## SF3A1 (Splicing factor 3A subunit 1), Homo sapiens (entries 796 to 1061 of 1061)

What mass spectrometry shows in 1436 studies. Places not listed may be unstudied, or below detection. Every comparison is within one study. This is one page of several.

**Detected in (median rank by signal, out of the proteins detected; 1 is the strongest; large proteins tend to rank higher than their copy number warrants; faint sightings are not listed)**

heart; #2100 of 3500 (2 studies, 1300 to 2900)
hippocampus; #2300 of 4200 (3 studies, 2000 to 2600)
dorsolateral prefrontal cortex; #1900 of 2800 (1 study)
skeletal muscle; #2300 of 3900 (2 studies, 1900 to 2700)
thoracic aorta; #3100 of 6800 (1 study)
femoral artery; #2300 of 3600 (1 study)
subcutaneous adipose tissue; #2400 of 3900 (3 studies, 1500 to 2600)
perirhinal cortex; #2800 of 4900 (1 study)
myocardium; #3100 of 6000 (1 study)
CA1 region of hippocampus; #3000 of 5300 (1 study)
entorhinal cortex; #2900 of 4800 (1 study)
cultured adipocytes; #3300 of 6000 (1 study)
carotid atherosclerotic plaque; #2900 of 4400 (1 study)
2-cell embryo; #4000 of 6100 (1 study)

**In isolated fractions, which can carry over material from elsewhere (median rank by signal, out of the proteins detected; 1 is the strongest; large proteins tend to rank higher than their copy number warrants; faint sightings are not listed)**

HL-60 cells, nucleus; #51 of 1300 (1 study)
HEK293 cells, chromatin; #110 of 4500 (1 study)
RPE1 cells, chromatin; #140 of 4600 (1 study)
Jurkat cells, nucleus; #96 of 1900 (1 study)
HEK293F cells, nucleus; #170 of 5100 (1 study)
fibroblasts, nucleus (Homo sapiens with Murine respirovirus); #190 of 6600 (1 study)
HAP1 cells, nucleus; #120 of 2400 (1 study)
fibroblasts, nucleus; #200 of 6600 (1 study)
KBM-7 cells, chromatin; #140 of 3200 (1 study)
U2OS cells, microtubule-enriched residue; #140 of 2800 (1 study)
naive pluripotent stem cells, chromatin; #220 of 5600 (1 study)
pancreatic cancer cell lines, culture medium; #190 of 4100 (1 study)
colorectal cancer cell lines, culture medium; #190 of 4100 (1 study)
foreskin fibroblasts, nucleus; #200 of 4500 (1 study)
REH cells, nucleus; #120 of 1400 (1 study)
lung cancer cell lines, culture medium; #220 of 4100 (1 study)
Huh7 cells, nucleus; #220 of 4200 (1 study)
BEAS-2B cells, nucleus; #210 of 3600 (1 study)
HEK293 cells, soluble fraction; #230 of 4300 (1 study)
HCT116 cells, nucleus; #200 of 3100 (4 studies, 91 to 880)
fetal cortex cerebroids, soluble ECM fraction; #190 of 2800 (1 study)
HEK293 cells, Sarkosyl-soluble fraction; #210 of 3300 (1 study)
NCI-H358 cells in decellularized lung scaffold, extracellular matrix extract (Homo sapiens with Rattus norvegicus); #210 of 3000 (1 study)
fibroblasts, mitochondria; #190 of 2300 (1 study)
U2OS cells, nucleus; #190 of 2300 (2 studies, 170 to 200)
SU-DHL-5 cells, chromatin; #240 of 3400 (1 study)
MDA-MB-231 cells, nucleus; #280 of 4600 (1 study)
HNSCC cell lines, culture medium; #230 of 3000 (1 study)
HEK293 cells, nucleus; #140 of 1200 (1 study)
U2OS cells, chromatin; #250 of 3600 (2 studies, 130 to 370)
rhabdomyosarcoma cells, membranes; #290 of 4500 (1 study)
HEK293T cells, microsomes; #350 of 6400 (1 study)
cancer-associated fibroblasts, culture medium; #290 of 4100 (1 study)
HD-MB03 cells, nucleus; #220 of 2200 (1 study)
K562 cells, NP-40-soluble fraction; #370 of 5400 (1 study)
LS1034 cells, culture medium; #380 of 5700 (1 study)
A549 cells, nucleus; #220 of 1500 (1 study)
HCT116 cells, cytoplasm; #360 of 3200 (1 study)
HEK293T cells, FUS droplets; #320 of 2400 (1 study)
MDA-MB-468 cells, culture medium; #320 of 2400 (1 study)
HEK293 cells, nucleoplasm; #400 of 3700 (2 studies, 330 to 470)
PANC-1 cells, culture medium; #360 of 2800 (1 study)
KM12L4a cells, culture medium; #360 of 2700 (1 study)
pancreatic cancer cell lines, nucleus; #360 of 2800 (1 study)
OE21 cells, culture medium; #240 of 1200 (1 study)
MDS-L cells, nucleus; #340 of 2400 (1 study)
HEK293 cells, culture medium; #360 of 2500 (1 study)
BLaER1 cells, chromatin; #500 of 4800 (1 study)
Huh7 cells, culture medium; #280 of 1400 (1 study)
MEG-01 cells, secretome; #360 of 2300 (1 study)
spinal microtissues, culture medium; #210 of 830 (1 study)
Huh7 cells, cytoplasm; #580 of 5700 (1 study)
HBEC34-KT cells, culture medium; #560 of 5000 (1 study)
kidney organoids, cellular fraction; #510 of 4100 (1 study)
kidney organoids, extracellular matrix; #490 of 3500 (1 study)
Jurkat cells, SMA-resistant membranes; #330 of 1500 (1 study)
BxPC-3 cells, culture medium; #440 of 2600 (1 study)
C-33 A cells, cytoplasm; #410 of 2300 (1 study)
HCT116 cells, mitochondria; #450 of 2700 (1 study)
coronary artery endothelial cells, nucleus; #300 of 1200 (1 study)
MIA PaCa-2 cells, culture medium; #460 of 2600 (2 studies, 340 to 580)
LoVo cells, culture medium; #420 of 2100 (1 study)
1411H cells, culture medium; #290 of 990 (1 study)
WI-26 fibroblasts, culture medium; #410 of 2000 (1 study)
iPSC-derived cardiac fibroblast matrix, decellularized extracellular matrix; #710 of 5700 (1 study)
NCI-H2081 cells, culture medium; #360 of 1400 (1 study)
brain microvascular endothelial cells, culture medium; #400 of 1700 (1 study)
RPE1 cells, DNA-protein cross-links; #460 of 2200 (1 study)
breast cancer bone metastatic cells, Dact1 condensates; #320 of 1100 (1 study)
Expi293F cells, extracellular vesicles; #520 of 2900 (1 study)
Jurkat cells, extracellular vesicles; #560 of 3100 (2 studies, 340 to 770)
HCT116 cells, culture medium; #490 of 2400 (2 studies, 410 to 580)
LNCaP cells, extracellular vesicles; #620 of 3800 (1 study)
HL-60 cells, SMA-resistant membranes; #380 of 1400 (1 study)
MHCCLM3 cells, extracellular vesicles; #390 of 1500 (1 study)
AC16 cells, extracellular vesicles; #460 of 2000 (1 study)
pancreatic cancer cell lines, cell surface; #610 of 3600 (1 study)
HEK293 cells, cytosol; #600 of 3500 (1 study)
LoVo cells, extracellular vesicles; #460 of 2000 (1 study)
HCC4018 cells, culture medium; #400 of 1500 (1 study)
JEG-3 cells, extracellular vesicles (Homo sapiens with Zika virus); #420 of 1600 (1 study)
KG-1a cells, SMA-resistant membranes; #540 of 2700 (1 study)
SUIT-2 cells, culture medium; #460 of 1900 (1 study)
keratinocytes, integrin adhesion complexes; #420 of 1500 (1 study)
PC-3 cells, membranes; #740 of 4600 (1 study)
ASC52telo cells, extracellular vesicles; #680 of 3700 (1 study)
NCCIT cells, membranes; #650 of 3400 (1 study)
glioblastoma cells, culture medium; #540 of 2300 (2 studies, 460 to 630)
U937 cells, culture medium; #520 of 2100 (1 study)
HEK293 cells, exported nanoparticle-condensate complexes; #580 of 2500 (1 study)
stomach, ultrafiltrate below 10 kDa; #480 of 1700 (1 study)
retina, RIPA buffer extract; #780 of 4600 (1 study)
JEG-3 cells, extracellular vesicles; #480 of 1600 (1 study)
COLO 205 cells, culture medium; #570 of 2200 (1 study)
brain microvascular endothelial cells, extracellular vesicles; #650 of 2900 (1 study)
IMR-90 cells, soluble fraction; #1000 of 7100 (1 study)
fetal cortex cerebroids, cellular CHAPS-soluble fraction; #640 of 2700 (1 study)
3D bone model, culture medium; #590 of 2300 (1 study)
MCF-7 cells, extracellular vesicles; #590 of 2300 (2 studies, 430 to 760)
HS-5 cells, culture medium; #540 of 1900 (1 study)
HEK293 cells, polysome fractions 9-10; #690 of 2900 (1 study)
HEK293 cells, polysome fractions 11-20; #620 of 2300 (1 study)
SW480 cells, culture medium; #790 of 3700 (2 studies, 550 to 1000)
Man-13 embryonic stem cells, culture medium; #660 of 2300 (1 study)
iPSC-derived astrocytes, culture medium; #770 of 3100 (1 study)
MDA-MB-231 cells, culture medium; #710 of 2700 (1 study)
pancreatic ductal adenocarcinoma cells, secretome; #790 of 3100 (1 study)
glioblastoma cells, mitochondria-associated membranes; #1300 of 7500 (1 study)
retina, lysis buffer extract; #990 of 4400 (1 study)
NCI-H358 tumoroids, extracellular matrix extract; #750 of 2500 (1 study)
AMO-1 cells, cell surface; #770 of 2600 (1 study)
HUVEC, culture medium; #850 of 3100 (1 study)
HEK293F cells, cytosol; #820 of 2900 (1 study)
16HBE14o- cells, microvesicles; #960 of 3800 (1 study)
hippocampus, RIPA buffer extract; #1000 of 4200 (1 study)
NGP cells, plasma membrane; #1200 of 5500 (1 study)
HEK293 cells, mitochondria; #1400 of 7000 (2 studies, 870 to 2000)
HEK293F cells, cytoplasm; #1300 of 5700 (1 study)
MDA-MB-231 cells, membranes; #1200 of 4300 (1 study)
cerebral cortex, microvessels; #1400 of 6100 (1 study)
fibroblasts, organelles; #1600 of 6700 (1 study)
engineered vascular tissue, soluble extract; #1800 of 8100 (1 study)
engineered vascular tissue, ECM-enriched extract (guanidine); #2000 of 7800 (1 study)
fibroblasts, organelles (Homo sapiens with Murine respirovirus); #1900 of 6700 (1 study)

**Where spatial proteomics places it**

nucleus; U2OS cells, NCI-H1975 cells, NCI-H2009 cells, NCI-H727 cells, liver, HEK293 cells, SGBS adipocytes, SGBS preadipocytes, THP-1 cells, iNeurons, CFBE41o- cells

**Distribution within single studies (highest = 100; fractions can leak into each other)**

neural progenitor cells 100, induced pluripotent stem cells 74, cortical neurons 48
RPMI-7951 cells 100, A375 cells 90, G-361 cells 69, SK-MEL-1 cells 65, down to SK-MEL-3 cells 48
embryonic stem cells 100, 2102Ep cells 95, foreskin fibroblasts 46
fractions of trophectoderm stem cells: whole 100, nanovesicles 17
stromal vascular fraction 100, white adipose tissue 57, adipocytes 30
NCI-H23 cells culture medium 100, NCI-H1975 cells culture medium 66, NCI-H1437 cells culture medium 40
astrocytes membranes 100, GIN28 cells membranes 81, GIN31 cells membranes 55, GIN8 cells membranes 48
PANC-1 cells 100, PANC-1 and stellate cell co-culture 66, pancreatic stellate cells 14
PANC-1 cells 100, PANC-1 and stellate cell co-culture 98, pancreatic stellate cells 41
fractions of neural stem cells: nucleus 100, whole 47, cytosol 46
fractions of HEK293T cells: whole 100, microsomes 74, REEP5-positive ER membrane vesicles 47
fractions of MDA-MB-231 cells: small extracellular vesicles 100, large extracellular vesicles 89, blebbisomes 39, motile vesicles 21

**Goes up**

HIV-1 and SARS-CoV-2 co-infection vs mock — primary human brain astrocytes cultured from healthy cortical tissue — 1.5× (n=3)
100 µM morphine (24 h) vs untreated — extracellular vesicles released by primary human brain microvascular endothelial cells grown in culture — 1.9× (n=3)
25 µM mitragynine (24 h) vs DMSO vehicle — human HT-29 colorectal adenocarcinoma cells — 2× (n=5)
50 µM mitragynine (24 h) vs DMSO vehicle — human HT-29 colorectal adenocarcinoma cells — 1.6× (n=5)
iPSC 201B7 vs parental dermal fibroblasts — human induced pluripotent stem cells 201B7 vs human dermal fibroblasts HDF1388 in culture — 1.9× (n=3)
aneurysm tissue without thrombus vs control aorta — infrarenal abdominal aorta tissue from human adults — 2.3× (n=5)
Crohn's disease vs healthy control — intestinal biopsies (ileum or colon) from newly diagnosed, treatment-naive patients and healthy controls — 1.9× (n=67)
JC polyomavirus infection (day 14) vs mock infection — small extracellular vesicles from the supernatant of human iPSC-derived astrocytes — quantified only in JCPyV D14 (n=4)
JC polyomavirus infection (day 21) vs mock infection — small extracellular vesicles from the supernatant of human iPSC-derived astrocytes — quantified only in JCPyV D21 (n=4)
JC polyomavirus infection (day 28) vs mock infection — small extracellular vesicles from the supernatant of human iPSC-derived astrocytes — quantified only in JCPyV D28 (n=4)
10-fold excess cysteine vs complete medium (24 h) — human K562 cells — 1.5× (n=4)
hepatocellular carcinoma tumor vs adjacent non-tumor tissue — liver tissue from patients with hepatocellular carcinoma — 1.7× (n=124)
hepatocellular carcinoma tumor vs matched adjacent non-tumor tissue — liver tissue of hepatocellular carcinoma patients — 1.6× (n=8)
lymphocyte-rich hepatocellular carcinoma vs adjacent normal tissue — formalin-fixed paraffin-embedded liver tissue from patients with hepatocellular carcinoma — 2.3× (n=13)
lung adenocarcinoma vs matched adjacent normal lung — surgically resected lung tissue from lung adenocarcinoma patients — 2.6× (n=22)
wild-type COX4I1 cDNA vs empty vector — mitochondria isolated from COX4I1-knockout human MOLM-13 leukemia cells — 1.4× (n=3)
100 nM crenolanib vs DMSO control — extracellular vesicles secreted by human MOLM-14 acute myeloid leukemia cells — 1.5× (n=3)
10 nM crenolanib plus 50 nM HPI-1 vs DMSO control — extracellular vesicles secreted by human MOLM-14 acute myeloid leukemia cells — 1.4× (n=3)
synovial sarcoma vs undifferentiated pleomorphic sarcoma — formalin-fixed paraffin-embedded soft tissue sarcoma tumours from patients — 1.7× (n=8)
FB23-2 (8 µM, 24 h) vs DMSO — patient-derived SU-DIPGXIII diffuse midline glioma cells — 1.7× (n=3)
oxaliplatin vs untreated, both with scramble siRNA — human SW620 colorectal cancer cells — 1.7× (n=3)
TNF plus cycloheximide (24 h) vs before treatment — culture supernatant of human THP-1 cells — 2× (n=4)

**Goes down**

adipogenic differentiation (14 days) vs undifferentiated — human bone marrow-derived mesenchymal stromal cells expanded in culture — 1.9× (n=5)
day 120 vs day 0 of differentiation — human cerebral organoids derived from stem cells — 1.4× (n=4)
neurons vs neural progenitor cells — cortical neurons differentiated from human induced pluripotent stem cells vs neural progenitor cells differentiated from human induced pluripotent stem cells — 2.2× (n=6)
cortical organoids (IDMA medium) vs undifferentiated iPSCs — 10-week cortical organoids differentiated from human induced pluripotent stem cells vs human induced pluripotent stem cells (UCLiOO017-A-1 line) — 3.3× (n=3)
cortical organoids (BrainPhys medium) vs undifferentiated iPSCs — 10-week cortical organoids differentiated from human induced pluripotent stem cells vs human induced pluripotent stem cells (UCLiOO017-A-1 line) — 5.6× (n=3)
60 days of differentiation vs undifferentiated stem cells — human neocortex-derived neuroepithelial stem cell cultures — 1.5× (n=3)
120 days of differentiation vs undifferentiated stem cells — human neocortex-derived neuroepithelial stem cell cultures — 1.6× (n=2)
NDUFB10 knockout vs wild type — human HEK293T cells — 1.6× (n=3)
cysteine-free medium vs complete medium (24 h) — human HEK293T cells — 1.6× (n=4)
day 12 of hepatogenic differentiation vs day 0 undifferentiated — human induced pluripotent stem cells undergoing hepatogenic differentiation — 3.2× (n=4)
day 12 of HC3X differentiation vs day 0 undifferentiated — human induced pluripotent stem cells undergoing hepatogenic differentiation — 4.4× (n=4)
day 20 of HC3X differentiation vs day 0 undifferentiated — human induced pluripotent stem cells undergoing hepatogenic differentiation — 5.3× (n=4)
ionizing radiation-induced senescence vs proliferating cells — human hTERT RPE-1 retinal pigment epithelial cells — 2.2× (n=4)
Ngn2-induced neurons (18 days) vs hiPSCs — human hiPSC-derived Ngn2-induced neurons vs human hiPSCs — 3× (n=2)
9 days of differentiation vs undifferentiated iPSCs — human iPSC-derived NGN2-induced glial-free excitatory neurons (igNeurons) differentiated from iPSCs — 1.8× (n=3)
day 40 neurons vs undifferentiated iPSCs — human iPSC-derived NGN2-induced glial-free excitatory neurons (igNeurons) differentiated from iPSCs — 5.5× (n=3)
day 7 of neuronal induction vs undifferentiated iPSCs — human iPSC-derived cells carrying doxycycline-inducible NGN2, cultured feeder-free — 2× (n=3)
day 14 of neuronal induction vs undifferentiated iPSCs — human iPSC-derived cells carrying doxycycline-inducible NGN2, cultured feeder-free — 2.5× (n=3)
day 60 vs day 5 of maturation, wild type — human iPSC-derived cardiomyocytes — 2.7× (n=3)
day 60 vs day 5 of maturation, cTnC D65A mutant — human iPSC-derived cardiomyocytes — 2.1× (n=3)
iPSC-derived endothelial cells (day 21) vs undifferentiated iPSCs — human iPSC-derived endothelial cells vs human induced pluripotent stem cells — 1.9× (n=3)
day 10 of neuronal differentiation vs undifferentiated iPSCs — human KOLF2.1J iPSCs differentiated into neurons in culture — 1.7× (n=5)
day 14 of neuronal differentiation vs undifferentiated iPSCs — human KOLF2.1J iPSCs differentiated into neurons in culture — 2.3× (n=5)
day 21 of neuronal differentiation vs undifferentiated iPSCs — human KOLF2.1J iPSCs differentiated into neurons in culture — 2.8× (n=5)
day 28 of neuronal differentiation vs undifferentiated iPSCs — human KOLF2.1J iPSCs differentiated into neurons in culture — 3× (n=5)
HSV-1 (MOI 1, 5 days) vs mock infection — human iPSC-derived (KOLF2.1J) neurons differentiated for 21 days — 1.8× (n=3)
day 13 of differentiation vs day 0 iPSCs — human Ff-I01 iPSCs differentiated into hepatocyte-like cells in 2D culture — 1.3× (n=3)
day 21 of differentiation vs day 0 iPSCs — human Ff-I01 iPSCs differentiated into hepatocyte-like cells in 2D culture — 1.7× (n=3)
MYLIP knockdown vs non-targeting control — lysosomes isolated by Lyso-IP from human K562 CRISPRi cells (total lysosomal extract) — 1.4× (n=3)
ATP6V1E1 knockdown vs non-targeting control — lysosomes isolated by Lyso-IP from human K562 CRISPRi cells (total lysosomal extract) — 2.1× (n=3)
M1 macrophages vs monocytes — monocyte-derived myeloid cells from healthy human blood donors vs monocytes from healthy human blood donors — 1.6× (n=3)
M2 macrophages vs monocytes — monocyte-derived myeloid cells from healthy human blood donors vs monocytes from healthy human blood donors — 1.6× (n=3)
palbociclib (7 days) vs DMSO, in serum-containing medium — human MDA-MB-231 breast cancer cells — 2.1× (n=2)
palbociclib (7 days) vs DMSO, serum-free medium for the last 24 h — human MDA-MB-231 breast cancer cells — 1.8× (n=3)
formalin-fixed paraffin-embedded vs fresh frozen preservation — WHO grade I meningioma tumour tissue from patients — 1.7× (n=8)
wheldone (1 µM, 24 h) vs DMSO — human OV231 ovarian cancer cells — 1.5× (n=3)
wheldone (1 µM, 24 h) vs DMSO — human OVCAR3 ovarian cancer cells — 1.5× (n=3)
day 59 duct-like organoids vs day 13 pancreatic progenitors — pancreatic cells differentiated in vitro from human embryonic stem cell line HUES8 — 1.4× (n=3)
day 8 vs day 0 of neuronal induction, 2D culture — human ReNcell neural stem cells differentiated into neurons — 1.6× (n=2)
day 18 vs day 0 of neuronal induction, 2D culture — human ReNcell neural stem cells differentiated into neurons — 1.8× (n=2)
day 18 vs day 0 of neuronal induction, 3D culture — human ReNcell neural stem cells differentiated into neurons — 2.6× (n=2)
periprosthetic joint infection vs non-infectious arthroplasty failure — sonicate fluid from arthroplasty components removed at revision surgery from people — 2.1× (n=24)
DON plus prostratin vs untreated — human U937 promonocytic cells — 1.3× (n=3)
aging vs control — human WI-38 fibroblast cells — 1.9×

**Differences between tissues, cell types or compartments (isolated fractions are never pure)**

embryonal carcinoma cells vs foreskin fibroblasts — Homo sapiens — 2.2× higher (n=3)
primary adipocytes vs stromal vascular fraction — Homo sapiens — 3.2× lower (n=7)
heparin cation exchange peak vs protein extract — guanidine-HCl extracts of thoracic aortic aneurysm tissue from patients — 14× higher (n=4)
nucleus vs cytosol, resting cells — Homo sapiens CD4+ T cells — 4.6× higher (n=3)
isolated cerebral vessels vs bulk cortical tissue — cortical brain tissue of healthy adult humans — 4× higher (n=4)
nucleus vs cytoplasm in mock-infected cells — Homo sapiens cultured cells — 9.9× higher (n=4)
exomeres vs extracellular vesicle pellet, 2D culture — conditioned medium of human DiFi colorectal cancer cells — 4.4× higher (n=3)
supermeres vs extracellular vesicle pellet, 2D culture — conditioned medium of human DiFi colorectal cancer cells — 4.7× higher (n=3)
embryonic stem cells vs foreskin fibroblasts — Homo sapiens — 2.2× higher (n=3)
epithelium overlying fibroblastic foci vs IPF alveoli — laser-capture microdissected formalin-fixed lung tissue from humans — 2.5× higher (n=11)
foreskin fibroblasts vs H9 embryonic stem cells — Homo sapiens — 1.5× lower (n=3)
foreskin fibroblasts vs HS980 embryonic stem cells — Homo sapiens — 1.4× lower (n=3)
nuclear vs cytoplasmic fraction, mock-infected — Homo sapiens foreskin fibroblasts — 22× higher (n=3)
nuclear fraction vs cytoplasmic fraction — Homo sapiens HEK293F cells — 11× higher (n=4)
HUVECs vs iPSCs — Homo sapiens — 2.5× lower (n=3)
neurites vs somata, wild-type ZNF804A — Homo sapiens iPSC-derived cortical neurons — 2× lower (n=5)
100,000 g pellet vs 10,000 g pellet — extracellular vesicles from conditioned medium of human Jurkat cells — 1.7× lower (n=3)
MoVes vs small EVs — extracellular vesicles from human MDA-MB-231 breast cancer cells — 4.5× lower (n=3)
nucleus vs whole cell input — human neural stem cells — 2.1× higher (n=4)
nucleus vs cytosol — human neural stem cells — 2.2× higher (n=4)
stroma vs tumor epithelium — Homo sapiens — 1.7× lower (n=15)
small extracellular vesicles vs cell lysate — human SW480 colorectal cancer cells — quantified only in SW480 lysate (n=3)
small membrane-bound remnants vs cell lysate — human SW620 colorectal cancer cells — quantified only in SW620 lysate (n=3)
extruded nanovesicles vs whole cell lysate — Homo sapiens trophectoderm stem cells — 7× lower (n=5)
whole adipose tissue vs stromal vascular fraction — Homo sapiens — 1.6× lower (n=7)

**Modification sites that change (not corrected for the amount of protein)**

K486 acetylation (Q15459): MS-275 (3 µM, 24 h) vs untreated — human HAP1 cells — 1.6× lower (n=3)
S320 phosphorylation (Q15459): vvDD-IL2 vaccinia virus infection vs mock — human PANC-1 pancreatic carcinoma cells — 1.4× higher (n=4)
S329 phosphorylation (Q15459): activation for 15 min vs unstimulated — human Jurkat T cells — 4.2× higher (n=3)
S329 phosphorylation (Q15459): activation for 6 h vs unstimulated — human Jurkat T cells — 3.7× higher (n=3)
S329 phosphorylation (Q15459): activation for 18 h vs unstimulated — human Jurkat T cells — 5.2× higher (n=3)
S329 phosphorylation (Q15459): okadaic acid vs untreated — human retinal pigment epithelial cells — 1.4× lower (n=3)
S329 phosphorylation (Q15459): 2 µM rosiglitazone vs solvent control — differentiated human SGBS adipocytes at day 12 — 9.3× higher (n=4)
S329 phosphorylation (Q15459): SCF (30 min) vs untreated — human skin-derived mast cells cultured from skin — 1.9× lower (n=3)
S329 phosphorylation (Q15459): SCF (30 min) vs untreated — human skin-derived mast cells cultured from foreskin tissue — 1.9× lower (n=3)
S329 phosphorylation (Q15459): LB-100 (4 µM, 12 h) vs untreated — human SW-480 colorectal adenocarcinoma cells — 1.9× lower (n=4)
S359 phosphorylation (Q15459): monkeypox virus infection (24 h) vs mock — human foreskin fibroblast HFF-1 cells — 1.5× higher (n=5)
S359 phosphorylation (Q15459): LB-100 (4 µM, 12 h) vs untreated — human SW-480 colorectal adenocarcinoma cells — 1.8× lower (n=4)
S413 phosphorylation (Q15459): 10% serum (10 min) vs untreated — human ML-1 cells — 3.1× higher (n=4)
S451 phosphorylation (Q15459): bFGF (50 ng/ml, 5 min) vs PBS, both with DMSO pretreatment — human D425 medulloblastoma cells — 1.3× higher (n=3)
S451 phosphorylation (Q15459): Salmonella infection (30 min) vs uninfected — human HCT116 cells — 1.9× higher (n=3)
S451 phosphorylation (Q15459): tamoxifen-resistant (TAMR) vs parental, both serum-starved and unstimulated — human MCF7 breast cancer cells — 3.5× higher (n=3)
S451 phosphorylation (Q15459): cisplatin for 24 h vs untreated, V5-CT45 cells — human OVCAR5 ovarian cancer cells — 2.1× lower (n=4)
S451 phosphorylation (Q15459): USP7 inhibitor (2 h) vs untreated — human retinal pigment epithelial cells — 1.6× higher (n=3)
S451 phosphorylation (Q15459): USP7 inhibitor (4 h) vs untreated — human retinal pigment epithelial cells — 2.6× higher (n=2)
S451 phosphorylation (Q15459): okadaic acid vs untreated — human retinal pigment epithelial cells — 2.6× higher (n=3)
S451 phosphorylation (Q15459): DYRK1B-SFB overexpression (doxycycline, 36 h) vs DYRK1B control line — human RPE1 epithelial cells — 2.3× lower (n=2)
T383 phosphorylation (Q15459): 10% serum (10 min) vs untreated — human BT-474 cells — 1.7× higher (n=4)
T383 phosphorylation (Q15459): 10% serum (10 min) vs untreated — human cardiac myocytes (HCM) in culture — 6.2× higher (n=4)
T383 phosphorylation (Q15459): 10% serum (10 min) vs untreated — human DLD-1 cells — 2.5× higher (n=4)